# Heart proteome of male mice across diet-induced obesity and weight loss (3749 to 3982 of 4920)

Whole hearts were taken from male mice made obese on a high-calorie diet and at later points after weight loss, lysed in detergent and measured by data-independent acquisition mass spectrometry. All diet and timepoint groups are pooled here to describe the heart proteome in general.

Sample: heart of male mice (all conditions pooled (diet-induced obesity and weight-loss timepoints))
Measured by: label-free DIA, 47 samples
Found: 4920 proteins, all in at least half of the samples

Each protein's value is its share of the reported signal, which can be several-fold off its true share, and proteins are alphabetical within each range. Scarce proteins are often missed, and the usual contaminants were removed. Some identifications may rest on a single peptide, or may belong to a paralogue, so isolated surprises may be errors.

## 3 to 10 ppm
Abhd4 ((Lyso)-N-acylphosphatidylethanolamine lipase) [Q8VD66]
Abhd6 (Monoacylglycerol lipase ABHD6) [Q8R2Y0]
Acbd5 (Acyl-CoA-binding domain-containing protein 5) [Q5XG73]
Akap8l (A-kinase anchor protein 8-like) [Q9R0L7]
Aldh18a1 (Delta-1-pyrroline-5-carboxylate synthase) [Q9Z110]
Alg11 (GDP-Man:Man(3)GlcNAc(2)-PP-Dol alpha-1,2-mannosyltransferase) [Q3TZM9]
Ambp (Protein AMBP) [Q07456]
Anapc1 (Anaphase-promoting complex subunit 1) [P53995]
Ap4s1 (AP-4 complex subunit sigma-1) [Q9WVL1]
Arap1 (Arf-GAP with Rho-GAP domain, ANK repeat and PH domain-containing protein 1) [Q4LDD4]
Arfgef1 (Brefeldin A-inhibited guanine nucleotide-exchange protein 1) [G3X9K3]
Arhgef12 (Rho guanine nucleotide exchange factor 12) [Q8R4H2]
Arhgef6 (Rho guanine nucleotide exchange factor 6) [Q8K4I3]
Arl15 (ADP-ribosylation factor-like protein 15) [Q8BGR6]
Art4 (Ecto-ADP-ribosyltransferase 4) [Q9CRA0]
Atg5 (Autophagy protein 5) [Q99J83]
Atg7 (Ubiquitin-like modifier-activating enzyme ATG7) [Q9D906]
Atp6v1h (V-type proton ATPase subunit H) [Q8BVE3]
Aven (Cell death regulator Aven) [Q9D9K3]
Brk1 (Protein BRICK1) [Q91VR8]
Bud31 (Protein BUD31 homolog) [Q6PGH1]
C1qb (Complement C1q subcomponent subunit B) [P14106]
C8b (Complement component C8 beta chain) [Q8BH35]
Capn7 (Calpain-7) [Q9R1S8]
Cdc42se2 (CDC42 small effector protein 2) [Q8BGH7]
Cdk5rap3 (CDK5 regulatory subunit-associated protein 3) [Q99LM2]
Cend1 (Cell cycle exit and neuronal differentiation protein 1) [Q9JKC6]
Cert1 (Ceramide transfer protein) [Q9EQG9]
Chid1 (Chitinase domain-containing protein 1) [Q922Q9]
Chkb (Choline/ethanolamine kinase) [O55229]
Cnp (2',3'-cyclic-nucleotide 3'-phosphodiesterase) [P16330]
Cnst (Consortin) [Q8CBC4]
Commd1 (COMM domain-containing protein 1) [Q8K4M5]
Corin (Atrial natriuretic peptide-converting enzyme) [Q9Z319]
Cpsf7 (Cleavage and polyadenylation specificity factor subunit 7) [Q8BTV2]
Cradd (Death domain-containing protein CRADD) [O88843]
Crls1 (Cardiolipin synthase (CMP-forming)) [Q80ZM8]
Crot (Peroxisomal carnitine O-octanoyltransferase) [Q9DC50]
Cstf3 (Cleavage stimulation factor subunit 3) [Q99LI7]
Ctdsp1 (Carboxy-terminal domain RNA polymerase II polypeptide A small phosphatase 1) [P58466]
Cybc1 (Cytochrome b-245 chaperone 1) [Q3TYS2]
Dab2 (Disabled homolog 2) [P98078]
Dgat1 (Diacylglycerol O-acyltransferase 1) [Q9Z2A7]
Dgke (Diacylglycerol kinase epsilon) [Q9R1C6]
Dhx29 (ATP-dependent RNA helicase DHX29) [Q6PGC1]
Dip2b (Disco-interacting protein 2 homolog B) [Q3UH60]
Dipk2a (Divergent protein kinase domain 2A) [Q3USZ8]
Dmac2 (Distal membrane-arm assembly complex protein 2) [Q9D7K5]
Dnaaf5 (Dynein axonemal assembly factor 5) [B9EJR8]
Dnah8 (Dynein axonemal heavy chain 8) [Q91XQ0]
Dnajb12 (DnaJ homolog subfamily B member 12) [Q9QYI4]
Eef1akmt2 (EEF1A lysine methyltransferase 2) [Q9D853]
Efl1 (Elongation factor-like GTPase 1) [Q8C0D5]
Efnb1 (Ephrin-B1) [P52795]
Elp4 (Elongator complex protein 4) [Q9ER73]
Emilin2 (EMILIN-2) [Q8K482]
Eps8 (Epidermal growth factor receptor kinase substrate 8) [Q08509]
Ero1a (ERO1-like protein alpha) [Q8R180]
Esrra/Esrrb (Steroid hormone receptor ERR1) [O08580]
Exoc1 (Exocyst complex component 1) [Q8R3S6]
F10 (Coagulation factor X) [O88947]
Fam174b (Membrane protein FAM174B) [Q8K064]
Fas (Tumor necrosis factor receptor superfamily member 6) [P25446]
Fcho2 (F-BAR domain only protein 2) [Q3UQN2]
Fkbp10 (Peptidyl-prolyl cis-trans isomerase FKBP10) [Q61576]
Fkbp7 (Peptidyl-prolyl cis-trans isomerase FKBP7) [O54998]
Fnbp1 (Formin-binding protein 1) [Q80TY0]
Frmd5 (FERM domain-containing protein 5) [Q6P5H6]
Gab1 (GRB2-associated-binding protein 1) [Q9QYY0]
Gatad2b (Transcriptional repressor p66-beta) [Q8VHR5]
Gfpt1 (Glutamine--fructose-6-phosphate aminotransferase [isomerizing] 1) [P47856]
Gid8 (Glucose-induced degradation protein 8 homolog) [Q9D7M1]
Gimap8 (GTPase IMAP family member 8) [Q75N62]
Glipr2 (Golgi-associated plant pathogenesis-related protein 1) [Q9CYL5]
Golga3 (Golgin subfamily A member 3) [P55937]
Golga5 (Golgin subfamily A member 5) [Q9QYE6]
Gosr1 (Golgi SNAP receptor complex member 1) [O88630]
Gosr2 (Golgi SNAP receptor complex member 2) [O35166]
Grb10 (Growth factor receptor-bound protein 10) [Q60760]
Gvin1 (Interferon-induced very large GTPase 1) [Q80SU7]
Hbs1l (HBS1-like protein) [Q69ZS7]
Helq (Helicase POLQ-like) [Q2VPA6]
Hmgcs1 (Hydroxymethylglutaryl-CoA synthase, cytoplasmic) [Q8JZK9]
Ier3ip1 (Immediate early response 3-interacting protein 1) [Q9CR20]
Ifit3 (Interferon-induced protein with tetratricopeptide repeats 3) [Q64345]
Ighv1-62-3/Ighv1-72 (Ig heavy chain V region 1-62-3) [P01754]
Il6st (Interleukin-6 receptor subunit beta) [Q00560]
Itfg1 (T-cell immunomodulatory protein) [Q99KW9]
Jmy (Junction-mediating and -regulatory protein) [Q9QXM1]
Kif1b (Kinesin-like protein KIF1B) [Q60575]
Krtcap2 (Dolichyl-diphosphooligosaccharide--protein glycosyltransferase subunit KCP2) [Q5RL79]
Kti12 (Protein KTI12 homolog) [Q9D1R2]
Larp1 (La-related protein 1) [Q6ZQ58]
Lgals3bp (Galectin-3-binding protein) [Q07797]
Lgalsl (Galectin-related protein) [Q8VED9]
Lonp2 (Lon protease homolog 2, peroxisomal) [Q9DBN5]
Lrba (Lipopolysaccharide-responsive and beige-like anchor protein) [Q9ESE1]
Lrp1 (Prolow-density lipoprotein receptor-related protein 1) [Q91ZX7]
Lrrc1 (Leucine-rich repeat-containing protein 1) [Q80VQ1]
Lsp1 (Lymphocyte-specific protein 1) [P19973]
Lyrm1 (LYR motif-containing protein 1) [Q9CQB7]
Map2k3 (Dual specificity mitogen-activated protein kinase kinase 3) [O09110]
Mblac2 (Acyl-coenzyme A thioesterase MBLAC2) [Q8BL86]
Mia3 (Transport and Golgi organization protein 1 homolog) [Q8BI84]
Mical3 ([F-actin]-monooxygenase MICAL3) [Q8CJ19]
Micu1 (Calcium uptake protein 1, mitochondrial) [Q8VCX5]
Mios (GATOR2 complex protein MIOS) [Q8VE19]
Mta2 (Metastasis-associated protein MTA2) [Q9R190]
Mttp (Microsomal triglyceride transfer protein large subunit) [O08601]
Myo6 (Unconventional myosin-VI) [Q64331]
Ndrg4 (Protein NDRG4) [Q8BTG7]
Necap1 (Adaptin ear-binding coat-associated protein 1) [Q9CR95]
Nectin2 (Nectin-2) [P32507]
Nedd1 (Protein NEDD1) [P33215]
Nherf1 (Na(+)/H(+) exchange regulatory cofactor NHE-RF1) [P70441]
Nsun2 (RNA cytosine C(5)-methyltransferase NSUN2) [Q1HFZ0]
Ntpcr (Cancer-related nucleoside-triphosphatase homolog) [Q9CQA9]
Nub1 (NEDD8 ultimate buster 1) [P54729]
Nup133 (Nuclear pore complex protein Nup133) [Q8R0G9]
Nup37 (Nucleoporin Nup37) [Q9CWU9]
Nup50 (Nuclear pore complex protein Nup50) [Q9JIH2]
Nup85 (Nuclear pore complex protein Nup85) [Q8R480]
P01680 (Ig kappa chain V-IV region S107B)
Pald1 (Paladin) [P70261]
Pcm1 (Pericentriolar material 1 protein) [Q9R0L6]
Pdpk1 (3-phosphoinositide-dependent protein kinase 1) [Q9Z2A0]
Pex3 (Peroxisomal biogenesis factor 3) [Q9QXY9]
Pgm2l1 (Glucose 1,6-bisphosphate synthase) [Q8CAA7]
Phykpl (5-phosphohydroxy-L-lysine phospho-lyase) [Q8R1K4]
Pigt (GPI-anchor transamidase component PIGT) [Q8BXQ2]
Plcl1 (Inactive phospholipase C-like protein 1) [Q3USB7]
Plpp1 (Phospholipid phosphatase 1) [Q61469]
Plxna1 (Plexin-A1) [P70206]
Polr2c (DNA-directed RNA polymerase II subunit RPB3) [P97760]
Polr2e (DNA-directed RNA polymerases I, II, and III subunit RPABC1) [Q80UW8]
Ppp1r11 (E3 ubiquitin-protein ligase PPP1R11) [Q8K1L5]
Pqbp1 (Polyglutamine-binding protein 1) [Q91VJ5]
Prorp (Mitochondrial ribonuclease P catalytic subunit) [Q8JZY4]
Prpf31 (U4/U6 small nuclear ribonucleoprotein Prp31) [Q8CCF0]
Prrc2c (Protein PRRC2C) [Q3TLH4]
Psmg3 (Proteasome assembly chaperone 3) [Q9CZH3]
Ptgfrn (Prostaglandin F2 receptor negative regulator) [Q9WV91]
Ptprm (Receptor-type tyrosine-protein phosphatase mu) [P28828]
Pum1 (Pumilio homolog 1) [Q80U78]
Qtrt1 (Queuine tRNA-ribosyltransferase catalytic subunit 1) [Q9JMA2]
Rab28 (Ras-related protein Rab-28) [Q99KL7]
Rab3gap2 (Rab3 GTPase-activating protein non-catalytic subunit) [Q8BMG7]
Rabgef1 (Rab5 GDP/GTP exchange factor) [Q9JM13]
Ralgapb (Ral GTPase-activating protein subunit beta) [Q8BQZ4]
Ranbp9 (Ran-binding protein 9) [P69566]
Rap1gap2 (Rap1 GTPase-activating protein 2) [Q5SVL6]
Rbm22 (Pre-mRNA-splicing factor RBM22) [Q8BHS3]
Rcn1 (Reticulocalbin-1) [Q05186]
Relch (RAB11-binding protein RELCH) [Q148V7]
Retreg1 (Reticulophagy regulator 1) [Q8VE91]
Rgl2 (Ral guanine nucleotide dissociation stimulator-like 2) [Q61193]
Ric8a (Chaperone Ric-8A) [Q3TIR3]
Rnase4 (Ribonuclease 4) [Q9JJH1]
RO60 (RNA-binding protein Ro60) [O08848]
Rp2 (Protein XRP2) [Q9EPK2]
Rpusd3 (Mitochondrial mRNA pseudouridine synthase Rpusd3) [Q14AI6]
Rpusd4 (Pseudouridylate synthase RPUSD4, mitochondrial) [Q9CWX4]
Rrm2b (Ribonucleoside-diphosphate reductase subunit M2 B) [Q6PEE3]
Rufy3 (Protein RUFY3) [Q9D394]
S1pr1 (Sphingosine 1-phosphate receptor 1) [O08530]
Saa4 (Serum amyloid A-4 protein) [P31532]
Sap18 (Histone deacetylase complex subunit SAP18) [O55128]
Saysd1 (SAYSvFN domain-containing protein 1) [Q8K190]
Scpep1 (Retinoid-inducible serine carboxypeptidase) [Q920A5]
Scrn1 (Secernin-1) [Q9CZC8]
Sec23b (Protein transport protein Sec23B) [Q9D662]
Selenop (Selenoprotein P) [P70274]
Serinc1 (Serine incorporator 1) [Q9QZI8]
Sf3b5 (Splicing factor 3B subunit 5) [Q923D4]
Sfr1 (Swi5-dependent recombination DNA repair protein 1 homolog) [Q8BP27]
Sgce (Epsilon-sarcoglycan) [O70258]
Sh2d4a (SH2 domain-containing protein 4A) [Q9D7V1]
Sh3bgrl2 (SH3 domain-binding glutamic acid-rich-like protein 2) [Q8BG73]
Sh3gl1 (Endophilin-A2) [Q62419]
Shoc2 (Leucine-rich repeat protein SHOC-2) [O88520]
Slc12a2 (Solute carrier family 12 member 2) [P55012]
Slc41a3 (Solute carrier family 41 member 3) [Q921R8]
Slc4a4 (Electrogenic sodium bicarbonate cotransporter 1) [O88343]
Smap (Small acidic protein) [Q9R0P4]
Smarce1 (SWI/SNF-related matrix-associated actin-dependent regulator of chromatin subfamily E member 1) [O54941]
Snrpc (U1 small nuclear ribonucleoprotein C) [Q62241]
Snw1 (SNW domain-containing protein 1) [Q9CSN1]
Stim1 (Stromal interaction molecule 1) [P70302]
Strn4 (Striatin-4) [P58404]
Syap1 (Synapse-associated protein 1) [Q9D5V6]
Taok1 (Serine/threonine-protein kinase TAO1) [Q5F2E8]
Taok3 (Serine/threonine-protein kinase TAO3) [Q8BYC6]
Tapbp (Tapasin) [Q9R233]
Tbc1d22a (TBC1 domain family member 22A) [Q8R5A6]
Tbcel (Tubulin-specific chaperone cofactor E-like protein) [Q8C5W3]
Tbl2 (Transducin beta-like protein 2) [Q9R099]
Tdrkh (Tudor and KH domain-containing protein) [Q80VL1]
Tgoln1 (Trans-Golgi network integral membrane protein 1) [Q62313]
Thoc2 (THO complex subunit 2) [B1AZI6]
Thumpd1 (THUMP domain-containing protein 1) [Q99J36]
Tm4sf1 (Transmembrane 4 L6 family member 1) [Q64302]
Tmc5 (Transmembrane channel-like protein 5) [Q32NZ6]
Tmem222 (Transmembrane protein 222) [Q8BVA2]
Tmem259 (Membralin) [Q8CIV2]
Trappc11 (Trafficking protein particle complex subunit 11) [B2RXC1]
Trappc12 (Trafficking protein particle complex subunit 12) [Q8K2L8]
Trim25 (E3 ubiquitin/ISG15 ligase TRIM25) [Q61510]
Txlna (Alpha-taxilin) [Q6PAM1]
Ubap2 (Ubiquitin-associated protein 2) [Q91VX2]
Ube2fb/Ube2f (NEDD8-conjugating enzyme UBE2F-B) [Q3UWQ3]
Ube3c (Ubiquitin-protein ligase E3C) [Q80U95]
Ubfd1 (Ubiquitin domain-containing protein UBFD1) [Q78JW9]
Ubl3 (Ubiquitin-like protein 3) [Q9Z2M6]
Uck1 (Uridine-cytidine kinase 1) [P52623]
Uckl1 (Uridine-cytidine kinase-like 1) [Q91YL3]
Urgcp (Up-regulator of cell proliferation) [Q5NCI0]
Usp13 (Ubiquitin carboxyl-terminal hydrolase 13) [Q5BKP2]
Usp19 (Ubiquitin carboxyl-terminal hydrolase 19) [Q3UJD6]
Usp2 (Ubiquitin carboxyl-terminal hydrolase 2) [O88623]
Usp7 (Ubiquitin carboxyl-terminal hydrolase 7) [Q6A4J8]
Vps33b (Vacuolar protein sorting-associated protein 33B) [P59016]
Vps37b (Vacuolar protein sorting-associated protein 37B) [Q8R0J7]
Vps41 (Vacuolar protein sorting-associated protein 41 homolog) [Q5KU39]
Vps51 (Vacuolar protein sorting-associated protein 51 homolog) [Q3UVL4]
Washc3 (WASH complex subunit 3) [Q9CR27]
Wdr26 (WD repeat-containing protein 26) [Q8C6G8]
Wdr45b (WD repeat domain phosphoinositide-interacting protein 3) [Q9CR39]
Wnk1 (Serine/threonine-protein kinase WNK1) [P83741]
Wnk2 (Serine/threonine-protein kinase WNK2) [Q3UH66]
Xpot (Exportin-T) [Q9CRT8]
Yrdc (Threonylcarbamoyl-AMP synthase) [Q3U5F4]
Znf512 (Zinc finger protein 512) [Q69Z99]
Znrd2 (Protein ZNRD2) [P56873]
Zzef1 (Zinc finger ZZ-type and EF-hand domain-containing protein 1) [Q5SSH7]